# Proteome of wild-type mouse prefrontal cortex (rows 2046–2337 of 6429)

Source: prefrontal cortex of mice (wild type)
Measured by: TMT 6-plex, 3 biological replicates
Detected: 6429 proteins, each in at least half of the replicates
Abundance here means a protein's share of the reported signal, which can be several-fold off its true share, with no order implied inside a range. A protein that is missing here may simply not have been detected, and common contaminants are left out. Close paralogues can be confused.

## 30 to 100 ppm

| gene name | protein name |
| --- | --- |
| Abcb1a/Abcb1b | ATP-dependent translocase ABCB1 |
| Abcd3 | ATP-binding cassette sub-family D member 3 |
| Abcd4 | Lysosomal cobalamin transporter ABCD4 |
| Abcf1 | ATP-binding cassette sub-family F member 1 |
| Abcf2 | ATP-binding cassette sub-family F member 2 |
| Acad8 | Isobutyryl-CoA dehydrogenase, mitochondrial |
| Acadsb | Short/branched chain specific acyl-CoA dehydrogenase, mitochondrial |
| Acbd6 | Acyl-CoA-binding domain-containing protein 6 |
| Acyp2 | Acylphosphatase-2 |
| Adam11 | Disintegrin and metalloproteinase domain-containing protein 11 |
| Adcy2 | Adenylate cyclase type 2 |
| Adss1 | Adenylosuccinate synthetase isozyme 1 |
| Agpat3 | 1-acyl-sn-glycerol-3-phosphate acyltransferase gamma |
| Ahcyl2 | Putative adenosylhomocysteinase 3 |
| Ahsg | Alpha-2-HS-glycoprotein |
| Aifm3 | Apoptosis-inducing factor 3 |
| Akr1e2 | 1,5-anhydro-D-fructose reductase |
| Aldh18a1 | Delta-1-pyrroline-5-carboxylate synthase |
| Ankfy1 | Rabankyrin-5 |
| Anp32e | Acidic leucine-rich nuclear phosphoprotein 32 family member E |
| Apba1 | Amyloid-beta A4 precursor protein-binding family A member 1 |
| Apc | Adenomatous polyposis coli protein |
| Apeh | Acylamino-acid-releasing enzyme |
| Apex1 | DNA repair nuclease/redox regulator APEX1 |
| Aplp2 | Amyloid beta precursor like protein 2 |
| Arfgap2 | ADP-ribosylation factor GTPase-activating protein 2 |
| Arfgap3 | ADP-ribosylation factor GTPase-activating protein 3 |
| Arfip2 | Arfaptin-2 |
| Arl6ip1 | ADP-ribosylation factor-like protein 6-interacting protein 1 |
| Armc10 | Armadillo repeat-containing protein 10 |
| Asap2 | Arf-GAP with SH3 domain, ANK repeat and PH domain-containing protein 2 |
| Asl | Argininosuccinate lyase |
| Aspa | Aspartoacylase |
| Atad1 | Outer mitochondrial transmembrane helix translocase |
| Atat1 | Alpha-tubulin N-acetyltransferase 1 |
| Atg2b | Autophagy-related protein 2 homolog B |
| Atp9a | Probable phospholipid-transporting ATPase IIA |
| Birc6 | Dual E2 ubiquitin-conjugating enzyme/E3 ubiquitin-protein ligase BIRC6 |
| Bola2 | BolA-like protein 2 |
| Btbd17 | BTB/POZ domain-containing protein 17 |
| Cacnb3 | Voltage-dependent L-type calcium channel subunit beta-3 |
| Calcoco1 | Calcium-binding and coiled-coil domain-containing protein 1 |
| Camk1 | Calcium/calmodulin-dependent protein kinase type 1 |
| Capn1 | Calpain-1 catalytic subunit |
| Capns1 | Calpain small subunit 1 |
| Cc2d1a | Coiled-coil and C2 domain-containing protein 1A |
| Ccar1 | Cell division cycle and apoptosis regulator protein 1 |
| Ccdc22 | Coiled-coil domain-containing protein 22 |
| Ccdc47 | PAT complex subunit CCDC47 |
| Ccdc6 | Coiled-coil domain-containing protein 6 |
| Cd81 | CD81 antigen |
| Cdc42ep4 | Cdc42 effector protein 4 |
| Cdh10 | Cadherin-10 |
| Cdipt | CDP-diacylglycerol--inositol 3-phosphatidyltransferase |
| Cdk17 | Cyclin-dependent kinase 17 |
| Chd4 | Chromodomain-helicase-DNA-binding protein 4 |
| Chgb | Secretogranin-1 |
| Chid1 | Chitinase domain-containing protein 1 |
| Chmp1a | Charged multivesicular body protein 1a |
| Chmp2b | Charged multivesicular body protein 2b |
| Chmp5 | Charged multivesicular body protein 5 |
| Cisd2 | CDGSH iron-sulfur domain-containing protein 2 |
| Clic4 | Chloride intracellular channel protein 4 |
| Clpb | Mitochondrial disaggregase |
| Cluh | Clustered mitochondria protein homolog |
| Cnpy3 | Protein canopy homolog 3 |
| Cnr1 | Cannabinoid receptor 1 |
| Cntn4 | Contactin-4 |
| Cops7a | COP9 signalosome complex subunit 7a |
| Coq9 | Ubiquinone biosynthesis protein COQ9, mitochondrial |
| Coro2a | Coronin-2A |
| Cpd | Carboxypeptidase D |
| Cpped1 | Serine/threonine-protein phosphatase CPPED1 |
| Crat | Carnitine O-acetyltransferase |
| Creld1 | Protein disulfide isomerase Creld1 |
| Cryl1 | Lambda-crystallin homolog |
| Cstb | Cystatin-B |
| Ctnna1 | Catenin alpha-1 |
| Ctsb | Cathepsin B |
| Cyth2 | Cytohesin-2 |
| Dap3 | Small ribosomal subunit protein mS29 |
| Ddost | Dolichyl-diphosphooligosaccharide--protein glycosyltransferase 48 kDa subunit |
| Ddx19a | ATP-dependent RNA helicase DDX19A |
| Ddx42 | ATP-dependent RNA helicase DDX42 |
| Dgke | Diacylglycerol kinase epsilon |
| Dgki | Diacylglycerol kinase iota |
| Dhx30 | ATP-dependent RNA helicase DHX30 |
| Diaph2 | Protein diaphanous homolog 2 |
| Dis3l2 | DIS3-like exonuclease 2 |
| Dnaja4 | DnaJ homolog subfamily A member 4 |
| Dnajb11 | DnaJ homolog subfamily B member 11 |
| Dnajb5 | DnaJ homolog subfamily B member 5 |
| Dock4 | Dedicator of cytokinesis protein 4 |
| Dtd1 | D-aminoacyl-tRNA deacylase 1 |
| Echdc1 | Ethylmalonyl-CoA decarboxylase |
| Eif3d | Eukaryotic translation initiation factor 3 subunit D |
| Eif3h | Eukaryotic translation initiation factor 3 subunit H |
| Eif3i | Eukaryotic translation initiation factor 3 subunit I |
| Eif4a3 | Eukaryotic initiation factor 4A-III |
| Eif5b | Eukaryotic translation initiation factor 5B |
| Elmo2 | Engulfment and cell motility protein 2 |
| Elp1 | Elongator complex protein 1 |
| Enah | Protein enabled homolog |
| Ephb3 | Ephrin type-B receptor 3 |
| Erlec1 | Endoplasmic reticulum lectin 1 |
| Etf1 | Eukaryotic peptide chain release factor subunit 1 |
| Fam98b | Protein FAM98B |
| Flii | Protein flightless-1 homolog |
| Flnb | Filamin-B |
| Fmnl1 | Formin-like protein 1 |
| Fmr1 | Fragile X messenger ribonucleoprotein 1 |
| Frrs1l | DOMON domain-containing protein FRRS1L |
| Fry | Protein furry homolog |
| Ftl1 | Ferritin light chain 1 |
| Gabra3 | Gamma-aminobutyric acid receptor subunit alpha-3 |
| Gabrg2 | Gamma-aminobutyric acid receptor subunit gamma-2 |
| Gatad2b | Transcriptional repressor p66-beta |
| Gcc2 | GRIP and coiled-coil domain-containing protein 2 |
| Gdpd1 | Lysophospholipase D GDPD1 |
| Gga3 | ADP-ribosylation factor-binding protein GGA3 |
| Ghitm | Growth hormone-inducible transmembrane protein |
| Gja1 | Gap junction alpha-1 protein |
| Gldc | Glycine dehydrogenase (decarboxylating), mitochondrial |
| Gltp | Glycolipid transfer protein |
| Gna11 | Guanine nucleotide-binding protein subunit alpha-11 |
| Gng4 | Guanine nucleotide-binding protein G(I)/G(S)/G(O) subunit gamma-4 |
| Golgb1 | Golgin B1 |
| Grm1 | Metabotropic glutamate receptor 1 |
| Gss | Glutathione synthetase |
| H2az2/H2az1 | Histone H2A.V |
| Hcn2 | Potassium/sodium hyperpolarization-activated cyclic nucleotide-gated channel 2 |
| Hecw2 | E3 ubiquitin-protein ligase HECW2 |
| Hmga1 | High mobility group protein HMG-I/HMG-Y |
| Hnrnpul1 | Heterogeneous nuclear ribonucleoprotein U-like protein 1 |
| Hspa12b | Heat shock 70 kDa protein 12B |
| Impdh2 | Inosine-5'-monophosphate dehydrogenase 2 |
| Inpp5a | Inositol polyphosphate-5-phosphatase A |
| Itm2c | Integral membrane protein 2C |
| Jph3 | Junctophilin-3 |
| Katnal1 | Katanin p60 ATPase-containing subunit A-like 1 |
| Kcnip4 | Kv channel-interacting protein 4 |
| Kif5a | Kinesin heavy chain isoform 5A |
| Kng1 | Kininogen-1 |
| Kpna3 | Importin subunit alpha-4 |
| Kpna6 | Importin subunit alpha-7 |
| Kras | GTPase KRas |
| L2hgdh | L-2-hydroxyglutarate dehydrogenase, mitochondrial |
| Lgals1 | Galectin-1 |
| Lims1 | LIM and senescent cell antigen-like-containing domain protein 1 |
| Lin7c | Protein lin-7 homolog C |
| Lman2 | Vesicular integral-membrane protein VIP36 |
| Lmtk2 | Serine/threonine-protein kinase LMTK2 |
| Lmtk3 | Serine/threonine-protein kinase LMTK3 |
| Luc7l | Putative RNA-binding protein Luc7-like 1 |
| Luzp1 | Leucine zipper protein 1 |
| Lztfl1 | Leucine zipper transcription factor-like protein 1 |
| Lzts1 | Leucine zipper putative tumor suppressor 1 |
| Magi3 | Membrane-associated guanylate kinase, WW and PDZ domain-containing protein 3 |
| Map1s | Microtubule-associated protein 1S |
| Map3k5 | Mitogen-activated protein kinase kinase kinase 5 |
| Mapk9 | Mitogen-activated protein kinase 9 |
| Marcks | Myristoylated alanine-rich C-kinase substrate |
| Mast1 | Microtubule-associated serine/threonine-protein kinase 1 |
| Mblac2 | Acyl-coenzyme A thioesterase MBLAC2 |
| Mesd | LRP chaperone MESD |
| Mix23 | Protein MIX23 |
| Mms19 | MMS19 nucleotide excision repair protein homolog |
| Mon2 | Protein MON2 homolog |
| Mrps22 | Small ribosomal subunit protein mS22 |
| Mrps9 | Small ribosomal subunit protein uS9m |
| Mrrf | Ribosome-recycling factor, mitochondrial |
| Mtfr1l | Mitochondrial fission regulator 1-like |
| Mtx1 | Metaxin-1 |
| Mtx3 | Metaxin |
| Nadk2 | NAD kinase 2, mitochondrial |
| Ncoa5 | Nuclear receptor coactivator 5 |
| Ndel1 | Nuclear distribution protein nudE-like 1 |
| Necab1 | N-terminal EF-hand calcium-binding protein 1 |
| Nectin1 | Nectin-1 |
| Neo1 | Neogenin |
| Nfu1 | NFU1 iron-sulfur cluster scaffold homolog, mitochondrial |
| Nhsl2 | NHS-like protein 2 |
| Nploc4 | Nuclear protein localization protein 4 homolog |
| Nrn1 | Neuritin |
| Nsmf | NMDA receptor synaptonuclear signaling and neuronal migration factor |
| Nudt11/Nudt10 | Diphosphoinositol polyphosphate phosphohydrolase 3-beta |
| Numa1 | Nuclear mitotic apparatus protein 1 |
| Numb | Protein numb homolog |
| Olfm2 | Noelin-2 |
| Parp1 | Poly [ADP-ribose] polymerase 1 |
| Pcsk2 | Neuroendocrine convertase 2 |
| Pcyox1 | Prenylcysteine oxidase 1 |
| Pdxdc1 | Pyridoxal-dependent decarboxylase domain-containing protein 1 |
| Pepd | Xaa-Pro dipeptidase |
| Pfdn1 | Prefoldin subunit 1 |
| Pgm3 | Phosphoacetylglucosamine mutase |
| Pitpnb | Phosphatidylinositol transfer protein beta isoform |
| Plch2 | 1-phosphatidylinositol 4,5-bisphosphate phosphodiesterase eta-2 |
| Plxna2 | Plexin-A2 |
| Pmpcb | Mitochondrial-processing peptidase subunit beta |
| Pnpla8 | Calcium-independent phospholipase A2-gamma |
| Ppp1r12b | Protein phosphatase 1 regulatory subunit 12B |
| Ppp1r1a | Protein phosphatase 1 regulatory subunit 1A |
| Preb | Guanine nucleotide-exchange factor SEC12 |
| Prkaa2 | 5'-AMP-activated protein kinase catalytic subunit alpha-2 |
| Prkaca | cAMP-dependent protein kinase catalytic subunit alpha |
| Prmt8 | Protein arginine N-methyltransferase 8 |
| Prpf19 | Pre-mRNA-processing factor 19 |
| Prrt3 | Proline-rich transmembrane protein 3 |
| Psmd8 | 26S proteasome non-ATPase regulatory subunit 8 |
| Ptbp2 | Polypyrimidine tract-binding protein 2 |
| Ptgds | Prostaglandin-H2 D-isomerase |
| Ptges2 | Prostaglandin E synthase 2 |
| Pum1 | Pumilio homolog 1 |
| Pycr3 | Pyrroline-5-carboxylate reductase 3 |
| Qars1 | Glutamine--tRNA ligase |
| Qki | KH domain-containing RNA-binding protein QKI |
| Rab11fip2 | Rab11 family-interacting protein 2 |
| Rab21 | Ras-related protein Rab-21 |
| Rab23 | Ras-related protein Rab-23 |
| Rab3d | Ras-related protein Rab-3D |
| Rab8a | Ras-related protein Rab-8A |
| Ralgapa1 | Ral GTPase-activating protein subunit alpha-1 |
| Ralgapb | Ral GTPase-activating protein subunit beta |
| Raly | RNA-binding protein Raly |
| Ranbp3 | Ran-binding protein 3 |
| Rap2c | Ras-related protein Rap-2c |
| Rasa1 | Ras GTPase-activating protein 1 |
| Reep2 | Receptor expression-enhancing protein 2 |
| Rexo2 | Oligoribonuclease, mitochondrial |
| Rnf14 | E3 ubiquitin-protein ligase RNF14 |
| Rpl19 | Large ribosomal subunit protein eL19 |
| Rpl34 | Large ribosomal subunit protein eL34 |
| Rpl35 | Large ribosomal subunit protein uL29 |
| Rps23 | Small ribosomal subunit protein uS12 |
| Rps27 | Small ribosomal subunit protein eS27 |
| Rps6ka2 | Ribosomal protein S6 kinase alpha-2 |
| Rptor | Regulatory-associated protein of mTOR |
| S100a6 | Protein S100-A6 |
| Sarnp | SAP domain-containing ribonucleoprotein |
| Sbds | Ribosome maturation protein SBDS |
| Scfd1 | Sec1 family domain-containing protein 1 |
| Scrn3 | Secernin-3 |
| Sdcbp | Syntenin-1 |
| Sdhc | Succinate dehydrogenase cytochrome b560 subunit, mitochondrial |
| Sec24b | SEC24 homolog B, COPII coat complex component |
| Sema7a | Semaphorin-7A |
| Serpina1e | Alpha-1-antitrypsin 1-5 |
| Serpinh1 | Serpin H1 |
| Setd3 | Actin-histidine N-methyltransferase |
| Sik3 | Serine/threonine-protein kinase SIK3 |
| Slc22a23 | Solute carrier family 22 member 23 |
| Slc25a20 | Mitochondrial carnitine/acylcarnitine carrier protein |
| Slc2a13 | Proton myo-inositol cotransporter |
| Slc7a8 | Large neutral amino acids transporter small subunit 2 |
| Smc1a | Structural maintenance of chromosomes protein 1A |
| Smc3 | Structural maintenance of chromosomes protein 3 |
| Smpd3 | Sphingomyelin phosphodiesterase 3 |
| Snrpd3 | Small nuclear ribonucleoprotein Sm D3 |
| Snx15 | Sorting nexin-15 |
| Sort1 | Sortilin |
| Spg7 | Mitochondrial inner membrane m-AAA protease component paraplegin |
| Sphkap | A-kinase anchor protein SPHKAP |
| Srm | Spermidine synthase |
| Srpk2 | SRSF protein kinase 2 |
| Stk24 | Serine/threonine-protein kinase 24 |
| Stx16 | Syntaxin-16 |
| Syap1 | Synapse-associated protein 1 |
| Tagln2 | Transgelin-2 |
| Tcea1 | Transcription elongation factor A protein 1 |
| Tigar | Fructose-2,6-bisphosphatase TIGAR |
| Tmed9 | Transmembrane emp24 domain-containing protein 9 |
| Tomm40 | Mitochondrial import receptor subunit TOM40 homolog |
| Tpp1 | Tripeptidyl-peptidase 1 |
| Tprg1l | Tumor protein p63-regulated gene 1-like protein |
| Trappc6b | Trafficking protein particle complex subunit 6B |
| Trim32 | E3 ubiquitin-protein ligase TRIM32 |
| Trp53i11 | Tumor protein p53-inducible protein 11 |
| Tsc1 | Hamartin |
| Tsnax | Translin-associated protein X |
| Ttll12 | Tubulin--tyrosine ligase-like protein 12 |
| Ubqln2 | Ubiquilin-2 |
| Ufc1 | Ubiquitin-fold modifier-conjugating enzyme 1 |
| Vat1 | Synaptic vesicle membrane protein VAT-1 homolog |
| Vipas39 | Spermatogenesis-defective protein 39 homolog |
| Vps11 | Vacuolar protein sorting-associated protein 11 homolog |
| Vps18 | Vacuolar protein sorting-associated protein 18 homolog |
| Vti1b | Vesicle transport through interaction with t-SNAREs homolog 1B |
| Wasl | Actin nucleation-promoting factor WASL |
| Wipf2 | WAS/WASL-interacting protein family member 2 |
| Wipf3 | WAS/WASL-interacting protein family member 3 |
| Znf638 | Zinc finger protein 638 |